Homo sapiens B3KM34, Mitochondrial-processing peptidase subunit beta

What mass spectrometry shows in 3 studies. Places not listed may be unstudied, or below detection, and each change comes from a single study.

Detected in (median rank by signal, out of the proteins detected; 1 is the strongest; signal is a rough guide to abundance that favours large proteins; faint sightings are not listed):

gingival fibroblasts (Homo sapiens with Human alphaherpesvirus 1) | no. 1300 of 5200 (1 study)
T2 cells | no. 1300 of 4700 (1 study)
craniopharyngioma | no. 1400 of 5300 (1 study)